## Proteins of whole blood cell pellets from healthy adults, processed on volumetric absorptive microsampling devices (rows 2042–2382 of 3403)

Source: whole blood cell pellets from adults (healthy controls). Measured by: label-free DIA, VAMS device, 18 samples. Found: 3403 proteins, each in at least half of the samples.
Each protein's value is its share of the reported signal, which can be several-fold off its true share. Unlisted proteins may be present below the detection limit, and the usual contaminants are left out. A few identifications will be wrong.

NDUFB1 (NADH dehydrogenase [ubiquinone] 1 beta subcomplex subunit 1): 10 ppm; GET4 (Golgi to ER traffic protein 4 homolog): 10 ppm; SIRT2 (NAD-dependent protein deacetylase sirtuin-2): 10 ppm; C6 (Complement component C6): 10 ppm; FLII (Protein flightless-1 homolog): 10 ppm; LILRB2 (Leukocyte immunoglobulin-like receptor subfamily B member 2): 10 ppm; GALNT6 (Polypeptide N-acetylgalactosaminyltransferase 6): 10 ppm, detected in 16 of 18; AHSP (Alpha-hemoglobin-stabilizing protein): 10 ppm, detected in 17 of 18; PTPRCAP (Protein tyrosine phosphatase receptor type C-associated protein): 10 ppm, detected in 17 of 18; G3BP1 (Ras GTPase-activating protein-binding protein 1): 10 ppm; RRM1 (Ribonucleoside-diphosphate reductase large subunit): 10 ppm; AGTRAP (Type-1 angiotensin II receptor-associated protein): 10 ppm; GCN1 (Stalled ribosome sensor GCN1): 10 ppm.
GIMAP1 (GTPase IMAP family member 1): 10 ppm; RAB4B (Ras-related protein Rab-4B): 10 ppm; ATP5MF (ATP synthase F(0) complex subunit f, mitochondrial): 10 ppm, detected in 14 of 18; MMP25 (Matrix metalloproteinase-25): 10 ppm, detected in 17 of 18; PRKAG1 (5'-AMP-activated protein kinase subunit gamma-1): 10 ppm; PLIN3 (Perilipin-3): 10 ppm; UQCR10 (Cytochrome b-c1 complex subunit 9): 10 ppm; IGKV1-8 (Immunoglobulin kappa variable 1-8): 10 ppm; EIF3F (Eukaryotic translation initiation factor 3 subunit F): 10 ppm; DCAF7 (DDB1- and CUL4-associated factor 7): 10 ppm; GPLD1 (Phosphatidylinositol-glycan-specific phospholipase D): 9.9 ppm; ENOPH1 (Enolase-phosphatase E1): 9.9 ppm; CLDND1 (Claudin domain-containing protein 1): 9.9 ppm.
IAH1 (Isoamyl acetate-hydrolyzing esterase 1 homolog): 9.9 ppm; EIF2B2 (Translation initiation factor eIF2B subunit beta): 9.9 ppm; SELENOF (Selenoprotein F): 9.9 ppm; MICAL1 ([F-actin]-monooxygenase MICAL1): 9.8 ppm; PRKCD (Protein kinase C delta type): 9.8 ppm; RPS21 (Small ribosomal subunit protein eS21): 9.8 ppm, detected in 13 of 18; MPP7 (MAGUK p55 subfamily member 7): 9.8 ppm; ARPC5L (Actin-related protein 2/3 complex subunit 5-like protein): 9.8 ppm; GSTK1 (Glutathione S-transferase kappa 1): 9.8 ppm; MKNK1 (MAP kinase-interacting serine/threonine-protein kinase 1): 9.8 ppm; SPRYD7 (SPRY domain-containing protein 7): 9.7 ppm; RAP2C (Ras-related protein Rap-2c): 9.7 ppm; MAOA (Amine oxidase [flavin-containing] A): 9.7 ppm, detected in 17 of 18.
ARRB1 (Beta-arrestin-1): 9.7 ppm; ITPR1 (Inositol 1,4,5-trisphosphate-gated calcium channel ITPR1): 9.7 ppm; RAB33B (Ras-related protein Rab-33B): 9.7 ppm; TRIM56 (E3 ubiquitin-protein ligase TRIM56): 9.7 ppm; EIF4G2 (Eukaryotic translation initiation factor 4 gamma 2): 9.7 ppm; DBN1 (Drebrin): 9.6 ppm; ARAP1 (Arf-GAP with Rho-GAP domain, ANK repeat and PH domain-containing protein 1): 9.6 ppm; MTDH (Protein LYRIC): 9.6 ppm; ZFAND1 (AN1-type zinc finger protein 1): 9.6 ppm; NUP43 (Nucleoporin Nup43): 9.6 ppm; OGDH (2-oxoglutarate dehydrogenase complex component E1): 9.6 ppm; LIME1 (Lck-interacting transmembrane adapter 1): 9.6 ppm; AP3B1 (AP-3 complex subunit beta-1): 9.6 ppm.
RPL22 (Large ribosomal subunit protein eL22): 9.6 ppm; BTK (Tyrosine-protein kinase BTK): 9.5 ppm; LBP (Lipopolysaccharide-binding protein): 9.5 ppm; CDC16 (Cell division cycle protein 16 homolog): 9.5 ppm; REEP6 (Receptor expression-enhancing protein 6): 9.5 ppm; VAV2 (Guanine nucleotide exchange factor VAV2): 9.5 ppm; SLC25A1 (Tricarboxylate transport protein, mitochondrial): 9.5 ppm; BST2 (Bone marrow stromal antigen 2): 9.5 ppm; MYLK (Myosin light chain kinase, smooth muscle): 9.5 ppm; TPM2/TPM4 (Tropomyosin beta chain): 9.4 ppm; PTPN23 (Tyrosine-protein phosphatase non-receptor type 23): 9.4 ppm; PDE3A (cGMP-inhibited 3',5'-cyclic phosphodiesterase 3A): 9.4 ppm; GATD1 (Glutamine amidotransferase-like class 1 domain-containing protein 1): 9.4 ppm.
MYO1D (Unconventional myosin-Id): 9.4 ppm; PIK3C3 (Phosphatidylinositol 3-kinase catalytic subunit type 3): 9.4 ppm; PLPBP (Pyridoxal phosphate homeostasis protein): 9.4 ppm; CD84 (SLAM family member 5): 9.4 ppm; TLN2 (Talin-2): 9.4 ppm; GSTZ1 (Maleylacetoacetate isomerase): 9.3 ppm, detected in 15 of 18; BID (BH3-interacting domain death agonist): 9.3 ppm; AGL (Glycogen debranching enzyme): 9.3 ppm; DOCK8 (Dedicator of cytokinesis protein 8): 9.3 ppm; PDHB (Pyruvate dehydrogenase E1 component subunit beta, mitochondrial): 9.3 ppm; DOCK5 (Dedicator of cytokinesis protein 5): 9.2 ppm; MDH2 (Malate dehydrogenase, mitochondrial): 9.2 ppm; SPARC (SPARC): 9.2 ppm.
SLC25A13 (Electrogenic aspartate/glutamate antiporter SLC25A13, mitochondrial): 9.1 ppm; HNRNPM (Heterogeneous nuclear ribonucleoprotein M): 9.1 ppm; YES1 (Tyrosine-protein kinase Yes): 9.1 ppm; PABPC1 (Polyadenylate-binding protein 1): 9.1 ppm; SNX5 (Sorting nexin-5): 9.1 ppm; FBL (rRNA 2'-O-methyltransferase fibrillarin): 9.1 ppm; LGALS3BP (Galectin-3-binding protein): 9.1 ppm, detected in 17 of 18; PIP5K1A (Phosphatidylinositol 4-phosphate 5-kinase type-1 alpha): 9.1 ppm; TRAPPC13 (Trafficking protein particle complex subunit 13): 9.1 ppm; ISG20 (Interferon-stimulated gene 20 kDa protein): 9.1 ppm; MPZL1 (Myelin protein zero-like protein 1): 9 ppm; AZGP1 (Zinc-alpha-2-glycoprotein): 8.9 ppm; TBCB (Tubulin-folding cofactor B): 8.9 ppm.
SRSF7 (Serine/arginine-rich splicing factor 7): 8.9 ppm; ARHGAP4 (Rho GTPase-activating protein 4): 8.9 ppm; TWF2 (Twinfilin-2): 8.9 ppm; COX7A2L (Cytochrome c oxidase subunit 7A2-like, mitochondrial): 8.9 ppm; DNPEP (Aspartyl aminopeptidase): 8.9 ppm; PRKACB (cAMP-dependent protein kinase catalytic subunit beta): 8.9 ppm; NEDD4L (E3 ubiquitin-protein ligase NEDD4-like): 8.9 ppm, detected in 17 of 18; ARFGEF1 (Brefeldin A-inhibited guanine nucleotide-exchange protein 1): 8.9 ppm; FAF1 (FAS-associated factor 1): 8.8 ppm; CBFB (Core-binding factor subunit beta): 8.8 ppm; ANAPC1 (Anaphase-promoting complex subunit 1): 8.8 ppm; SH3BGRL3 (SH3 domain-binding glutamic acid-rich-like protein 3): 8.8 ppm; PDZD8 (PDZ domain-containing protein 8): 8.8 ppm.
MESD (LRP chaperone MESD): 8.8 ppm; NUP153 (Nuclear pore complex protein Nup153): 8.8 ppm; HSPE1 (10 kDa heat shock protein, mitochondrial): 8.8 ppm, detected in 17 of 18; TBCA (Tubulin-specific chaperone A): 8.8 ppm, detected in 17 of 18; NUP205 (Nuclear pore complex protein Nup205): 8.8 ppm; SPHK1 (Sphingosine kinase 1): 8.8 ppm; FCGRT (IgG receptor FcRn large subunit p51): 8.7 ppm; ACAP2 (Arf-GAP with coiled-coil, ANK repeat and PH domain-containing protein 2): 8.7 ppm; AMDHD2 (N-acetylglucosamine-6-phosphate deacetylase): 8.7 ppm; AKAP7 (A-kinase anchor protein 7 isoform gamma): 8.7 ppm; RPL19 (Large ribosomal subunit protein eL19): 8.7 ppm, detected in 14 of 18; GSS (Glutathione synthetase): 8.7 ppm; ATP11A (Phospholipid-transporting ATPase IH): 8.7 ppm.
MYL1/MYL3 (Myosin light chain 1/3, skeletal muscle isoform): 8.7 ppm, detected in 16 of 18; ELP3 (Elongator complex protein 3): 8.7 ppm; DDX1 (ATP-dependent RNA helicase DDX1): 8.7 ppm; PELO (Protein pelota homolog): 8.7 ppm; TYMP (Thymidine phosphorylase): 8.7 ppm; SLC25A15 (Mitochondrial ornithine transporter 1): 8.7 ppm, detected in 13 of 18; CYTH1 (Cytohesin-1): 8.6 ppm; UFL1 (E3 UFM1-protein ligase 1): 8.6 ppm; EMC2 (ER membrane protein complex subunit 2): 8.6 ppm; PLA2G6 (85/88 kDa calcium-independent phospholipase A2): 8.6 ppm; ATL1 (Atlastin-1): 8.6 ppm; HNRNPA3 (Heterogeneous nuclear ribonucleoprotein A3): 8.5 ppm; RIGI (Antiviral innate immune response receptor RIG-I): 8.5 ppm.
FGR (Tyrosine-protein kinase Fgr): 8.5 ppm; PLXNC1 (Plexin-C1): 8.4 ppm; GPCPD1 (Glycerophosphocholine phosphodiesterase GPCPD1): 8.4 ppm; FIG4 (Polyphosphoinositide phosphatase): 8.4 ppm; MTMR12 (Myotubularin-related protein 12): 8.4 ppm; NDUFB9 (NADH dehydrogenase [ubiquinone] 1 beta subcomplex subunit 9): 8.4 ppm; SDHA (Succinate dehydrogenase [ubiquinone] flavoprotein subunit, mitochondrial): 8.4 ppm; BZW2 (eIF5-mimic protein 1): 8.4 ppm; PTBP1 (Polypyrimidine tract-binding protein 1): 8.4 ppm, detected in 17 of 18; LLGL1 (Lethal(2) giant larvae protein homolog 1): 8.3 ppm; NDUFA10 (NADH dehydrogenase [ubiquinone] 1 alpha subcomplex subunit 10, mitochondrial): 8.3 ppm; TCEA1 (Transcription elongation factor A protein 1): 8.3 ppm; DRAP1 (Dr1-associated corepressor): 8.3 ppm.
LRRC20 (Leucine-rich repeat-containing protein 20): 8.3 ppm; HNRNPL (Heterogeneous nuclear ribonucleoprotein L): 8.2 ppm; APOF (Apolipoprotein F): 8.2 ppm; NDUFB6 (NADH dehydrogenase [ubiquinone] 1 beta subcomplex subunit 6): 8.2 ppm; REXO2 (Oligoribonuclease, mitochondrial): 8.2 ppm; MARS1 (Methionine--tRNA ligase, cytoplasmic): 8.2 ppm; AK2 (Adenylate kinase 2, mitochondrial): 8.2 ppm; OTUD6B (Deubiquitinase OTUD6B): 8.2 ppm; GALNT4 (Polypeptide N-acetylgalactosaminyltransferase 4): 8.2 ppm; STING1 (Stimulator of interferon genes protein): 8.2 ppm, detected in 16 of 18; ARHGEF1 (Rho guanine nucleotide exchange factor 1): 8.1 ppm; YIPF5 (Protein YIPF5): 8.1 ppm; CEACAM6 (Cell adhesion molecule CEACAM6): 8.1 ppm, detected in 17 of 18.
CLCN4 (H(+)/Cl(-) exchange transporter 4): 8.1 ppm, detected in 17 of 18; IRGQ (Immunity-related GTPase family Q protein): 8.1 ppm; PIP4P2 (Type 2 phosphatidylinositol 4,5-bisphosphate 4-phosphatase): 8.1 ppm; TUBB2A/TUBB2B (Tubulin beta-2A chain): 8 ppm, detected in 13 of 18; RTCB (RNA-splicing ligase RtcB homolog): 8 ppm; TMUB1 (Transmembrane and ubiquitin-like domain-containing protein 1): 8 ppm; PRF1 (Perforin-1): 8 ppm, detected in 16 of 18; RAB23 (Ras-related protein Rab-23): 8 ppm; SUB1 (Activated RNA polymerase II transcriptional coactivator p15): 8 ppm; MLST8 (Target of rapamycin complex subunit LST8): 8 ppm; ARHGDIA (Rho GDP-dissociation inhibitor 1): 8 ppm; IVD (Isovaleryl-CoA dehydrogenase, mitochondrial): 8 ppm; EEA1 (Early endosome antigen 1): 8 ppm.
RPS19 (Small ribosomal subunit protein eS19): 7.9 ppm; ANKH (Mineralization regulator ANKH): 7.9 ppm; GNAI1 (Guanine nucleotide-binding protein G(i) subunit alpha-1): 7.9 ppm; CASS4 (Cas scaffolding protein family member 4): 7.9 ppm; RPL13A (Large ribosomal subunit protein uL13): 7.9 ppm; SLC12A6 (Solute carrier family 12 member 6): 7.9 ppm; USP47 (Ubiquitin carboxyl-terminal hydrolase 47): 7.9 ppm; EPN1 (Epsin-1): 7.9 ppm; DNAAF5 (Dynein axonemal assembly factor 5): 7.9 ppm; SYTL4 (Synaptotagmin-like protein 4): 7.9 ppm; CALCOCO1 (Calcium-binding and coiled-coil domain-containing protein 1): 7.8 ppm; IRF3 (Interferon regulatory factor 3): 7.8 ppm; ADPGK (ADP-dependent glucokinase): 7.8 ppm.
VNN2 (Pantetheine hydrolase VNN2): 7.8 ppm, detected in 16 of 18; IDH3A (Isocitrate dehydrogenase [NAD] subunit alpha, mitochondrial): 7.8 ppm; RDH14 (Retinol dehydrogenase 14): 7.8 ppm; C1orf198 (Uncharacterized protein C1orf198): 7.8 ppm; CPB2 (Carboxypeptidase B2): 7.8 ppm; IGBP1 (Immunoglobulin-binding protein 1): 7.8 ppm; DTHD1 (Death domain-containing protein 1): 7.8 ppm; TRAF6 (TNF receptor-associated factor 6): 7.8 ppm; NUP93 (Nuclear pore complex protein Nup93): 7.8 ppm; SNX12 (Sorting nexin-12): 7.7 ppm; YIPF6 (Protein YIPF6): 7.7 ppm; SPN (Leukosialin): 7.7 ppm; TAPT1 (Transmembrane anterior posterior transformation protein 1 homolog): 7.7 ppm.
IKBKG (NF-kappa-B essential modulator): 7.7 ppm; RBCK1 (RanBP-type and C3HC4-type zinc finger-containing protein 1): 7.7 ppm; PDIA5 (Protein disulfide-isomerase A5): 7.7 ppm; SLC25A12/SLC25A13 (Electrogenic aspartate/glutamate antiporter SLC25A12, mitochondrial): 7.7 ppm; NID1 (Nidogen-1): 7.7 ppm; IGKV1D-33/IGKV1-33 (Immunoglobulin kappa variable 1D-33): 7.7 ppm; OSGEP (tRNA N6-adenosine threonylcarbamoyltransferase): 7.7 ppm; BECN1 (Beclin-1): 7.7 ppm; TRAPPC12 (Trafficking protein particle complex subunit 12): 7.6 ppm; HIP1R (Huntingtin-interacting protein 1-related protein): 7.6 ppm, detected in 16 of 18; DNAJC7 (DnaJ homolog subfamily C member 7): 7.6 ppm; EPRS1 (Bifunctional glutamate/proline--tRNA ligase): 7.6 ppm; CTTN (Src substrate cortactin): 7.6 ppm.
RASA2 (Ras GTPase-activating protein 2): 7.6 ppm; ACTN4 (Alpha-actinin-4): 7.5 ppm; CMTM3 (CKLF-like MARVEL transmembrane domain-containing protein 3): 7.5 ppm, detected in 17 of 18; FRYL (Protein furry homolog-like): 7.5 ppm; AAMDC (Mth938 domain-containing protein): 7.5 ppm; GUCY1B1 (Guanylate cyclase soluble subunit beta-1): 7.5 ppm, detected in 17 of 18; RNF14 (E3 ubiquitin-protein ligase RNF14): 7.5 ppm; NDUFB7 (NADH dehydrogenase [ubiquinone] 1 beta subcomplex subunit 7): 7.5 ppm; OPTN (Optineurin): 7.5 ppm; ALG11 (GDP-Man:Man(3)GlcNAc(2)-PP-Dol alpha-1,2-mannosyltransferase): 7.5 ppm; NDUFA8 (NADH dehydrogenase [ubiquinone] 1 alpha subcomplex subunit 8): 7.5 ppm; INPP5F (Phosphatidylinositide phosphatase SAC2): 7.5 ppm, detected in 16 of 18; MARVELD2 (MARVEL domain-containing protein 2): 7.5 ppm.
IGHA2 (Immunoglobulin heavy constant alpha 2): 7.4 ppm; ATP5MJ (ATP synthase F(0) complex subunit j, mitochondrial): 7.4 ppm; FES (Tyrosine-protein kinase Fes/Fps): 7.4 ppm; FPR2 (N-formyl peptide receptor 2): 7.4 ppm, detected in 10 of 18; EIF3C (Eukaryotic translation initiation factor 3 subunit C): 7.4 ppm; ATP6V1F (V-type proton ATPase subunit F): 7.4 ppm; MPC2 (Mitochondrial pyruvate carrier 2): 7.3 ppm; ITGAL (Integrin alpha-L): 7.3 ppm; SOS1 (Son of sevenless homolog 1): 7.3 ppm, detected in 13 of 18; PLOD3 (Multifunctional procollagen lysine hydroxylase and glycosyltransferase LH3): 7.3 ppm; EIF3M (Eukaryotic translation initiation factor 3 subunit M): 7.3 ppm; S1PR4 (Sphingosine 1-phosphate receptor 4): 7.3 ppm, detected in 13 of 18; ADRM1 (Proteasomal ubiquitin receptor ADRM1): 7.3 ppm.
NCKIPSD (NCK-interacting protein with SH3 domain): 7.3 ppm; GIMAP4 (GTPase IMAP family member 4): 7.2 ppm; VPS45 (Vacuolar protein sorting-associated protein 45): 7.2 ppm; MPI (Mannose-6-phosphate isomerase): 7.2 ppm; FUNDC2 (FUN14 domain-containing protein 2): 7.2 ppm, detected in 16 of 18; ITPR2 (Inositol 1,4,5-trisphosphate-gated calcium channel ITPR2): 7.2 ppm; CTDNEP1 (CTD nuclear envelope phosphatase 1): 7.2 ppm; TMEM11 (Transmembrane protein 11, mitochondrial): 7.2 ppm; DHCR7 (7-dehydrocholesterol reductase): 7.2 ppm; IGHG4 (Immunoglobulin heavy constant gamma 4): 7.2 ppm; VNN1 (Pantetheinase): 7.2 ppm, detected in 16 of 18; GOSR2 (Golgi SNAP receptor complex member 2): 7.2 ppm; RPL30 (Large ribosomal subunit protein eL30): 7.1 ppm.
AFG3L2 (Mitochondrial inner membrane m-AAA protease component AFG3L2): 7.1 ppm; TBK1 (Serine/threonine-protein kinase TBK1): 7.1 ppm; RETREG2 (Reticulophagy regulator 2): 7 ppm; SPTAN1 (Spectrin alpha chain, non-erythrocytic 1): 7 ppm; MICOS13 (MICOS complex subunit MIC13): 7 ppm, detected in 17 of 18; ATP1B1 (Sodium/potassium-transporting ATPase subunit beta-1): 7 ppm, detected in 17 of 18; MGST3 (Glutathione S-transferase 3, mitochondrial): 6.9 ppm; MIEN1 (Migration and invasion enhancer 1): 6.9 ppm, detected in 16 of 18; JAM3 (Junctional adhesion molecule C): 6.9 ppm; PIGT (GPI-anchor transamidase component PIGT): 6.9 ppm; AFG2A (ATPase family gene 2 protein homolog A): 6.9 ppm; OCIAD1 (OCIA domain-containing protein 1): 6.9 ppm; CSTB (Cystatin-B): 6.9 ppm, detected in 17 of 18.
HADH (Hydroxyacyl-coenzyme A dehydrogenase, mitochondrial): 6.9 ppm; NCF1 (Neutrophil cytosol factor 1): 6.9 ppm; FGD3 (FYVE, RhoGEF and PH domain-containing protein 3): 6.9 ppm; AUP1 (Lipid droplet-regulating VLDL assembly factor AUP1): 6.9 ppm; REPS1 (RalBP1-associated Eps domain-containing protein 1): 6.9 ppm; CKAP4 (Cytoskeleton-associated protein 4): 6.9 ppm; AASDHPPT (L-aminoadipate-semialdehyde dehydrogenase-phosphopantetheinyl transferase): 6.9 ppm; HSPA9 (Stress-70 protein, mitochondrial): 6.9 ppm; XYLB (Xylulose kinase): 6.9 ppm, detected in 17 of 18; CST3 (Cystatin-C): 6.9 ppm, detected in 15 of 18; CYRIA (CYFIP-related Rac1 interactor A): 6.8 ppm, detected in 13 of 18; C19orf25 (UPF0449 protein C19orf25): 6.8 ppm; PNPLA2 (Patatin-like phospholipase domain-containing protein 2): 6.8 ppm.
FKBP8 (Peptidyl-prolyl cis-trans isomerase FKBP8): 6.8 ppm, detected in 16 of 18; ARL3 (ADP-ribosylation factor-like protein 3): 6.8 ppm; ARHGAP9 (Rho GTPase-activating protein 9): 6.8 ppm; IGKV4-1 (Immunoglobulin kappa variable 4-1): 6.8 ppm; ACADVL (Very long-chain specific acyl-CoA dehydrogenase, mitochondrial): 6.8 ppm; PDXK (Pyridoxal kinase): 6.8 ppm; VPS18 (Vacuolar protein sorting-associated protein 18 homolog): 6.8 ppm; PATL1 (Protein PAT1 homolog 1): 6.8 ppm, detected in 10 of 18; RTN2 (Reticulon-2): 6.8 ppm; DSP (Desmoplakin): 6.7 ppm; ILVBL (2-hydroxyacyl-CoA lyase 2): 6.7 ppm; ALG1 (Chitobiosyldiphosphodolichol beta-mannosyltransferase): 6.7 ppm; GNPDA1 (Glucosamine-6-phosphate deaminase 1): 6.7 ppm.
RPS10 (Small ribosomal subunit protein eS10): 6.7 ppm, detected in 17 of 18; UBA6 (Ubiquitin-like modifier-activating enzyme 6): 6.7 ppm; ARRB2 (Beta-arrestin-2): 6.7 ppm; ACSS2 (Acetyl-coenzyme A synthetase, cytoplasmic): 6.6 ppm; NUCB2 (Nucleobindin-2): 6.6 ppm; MFSD10 (Major facilitator superfamily domain-containing protein 10): 6.6 ppm; RETREG3 (Reticulophagy regulator 3): 6.6 ppm; SLC12A9 (Solute carrier family 12 member 9): 6.6 ppm, detected in 17 of 18; EIF2AK2 (Interferon-induced, double-stranded RNA-activated protein kinase): 6.6 ppm; BAG5 (BAG family molecular chaperone regulator 5): 6.6 ppm; TRAPPC11 (Trafficking protein particle complex subunit 11): 6.6 ppm; HINT3 (Adenosine 5'-monophosphoramidase HINT3): 6.6 ppm; COPE (Coatomer subunit epsilon): 6.6 ppm.
SLC4A2 (Anion exchange protein 2): 6.6 ppm; PRKD2 (Serine/threonine-protein kinase D2): 6.5 ppm; GARS1 (Glycine--tRNA ligase): 6.5 ppm, detected in 17 of 18; NDUFB5 (NADH dehydrogenase [ubiquinone] 1 beta subcomplex subunit 5, mitochondrial): 6.5 ppm; GRK2 (Beta-adrenergic receptor kinase 1): 6.5 ppm; C1RL (Complement C1r subcomponent-like protein): 6.5 ppm, detected in 17 of 18; PUDP (Pseudouridine-5'-phosphatase): 6.5 ppm; NDE1 (Nuclear distribution protein nudE homolog 1): 6.5 ppm; ANKRD13A (Ankyrin repeat domain-containing protein 13A): 6.5 ppm; HNRNPD (Heterogeneous nuclear ribonucleoprotein D0): 6.5 ppm; FKBP3 (Peptidyl-prolyl cis-trans isomerase FKBP3): 6.4 ppm, detected in 14 of 18; PHAX (Phosphorylated adapter RNA export protein): 6.4 ppm; SAA1 (Serum amyloid A-1 protein): 6.4 ppm, detected in 17 of 18.
TCIRG1 (V-type proton ATPase 116 kDa subunit a 3): 6.4 ppm, detected in 17 of 18; LIPE (Hormone-sensitive lipase): 6.4 ppm; ST3GAL1 (CMP-N-acetylneuraminate-beta-galactosamide-alpha-2,3-sialyltransferase 1): 6.4 ppm, detected in 17 of 18; H1-10 (Histone H1.10): 6.4 ppm; ATAD3A (ATPase family AAA domain-containing protein 3A): 6.4 ppm; COTL1 (Coactosin-like protein): 6.4 ppm; NSUN2 (RNA cytosine C(5)-methyltransferase NSUN2): 6.3 ppm; R3HCC1 (R3H and coiled-coil domain-containing protein 1): 6.3 ppm, detected in 16 of 18; P3H1 (Prolyl 3-hydroxylase 1): 6.3 ppm; PIGK (GPI-anchor transamidase): 6.3 ppm, detected in 17 of 18; DOCK11 (Dedicator of cytokinesis protein 11): 6.3 ppm; MICAL3 ([F-actin]-monooxygenase MICAL3): 6.3 ppm; JAK3 (Tyrosine-protein kinase JAK3): 6.3 ppm.
POR (NADPH--cytochrome P450 reductase): 6.3 ppm; DGKZ (Diacylglycerol kinase zeta): 6.2 ppm; YIF1B (Protein YIF1B): 6.2 ppm; MINDY1 (Ubiquitin carboxyl-terminal hydrolase MINDY-1): 6.2 ppm; PRKCI (Protein kinase C iota type): 6.2 ppm; FKBP5 (Peptidyl-prolyl cis-trans isomerase FKBP5): 6.2 ppm; ALKBH4 (Alpha-ketoglutarate-dependent dioxygenase alkB homolog 4): 6.2 ppm; COLEC11 (Collectin-11): 6.2 ppm; CTSC (Dipeptidyl peptidase 1): 6.2 ppm; NFX1 (Transcriptional repressor NF-X1): 6.2 ppm; NDUFV1 (NADH dehydrogenase [ubiquinone] flavoprotein 1, mitochondrial): 6.2 ppm; TEX264 (Testis-expressed protein 264): 6.2 ppm; IGF2R (Cation-independent mannose-6-phosphate receptor): 6.2 ppm, detected in 17 of 18.
RABGEF1 (Rab5 GDP/GTP exchange factor): 6.2 ppm; XPO5 (Exportin-5): 6.2 ppm; KATNB1 (Katanin p80 WD40 repeat-containing subunit B1): 6.1 ppm.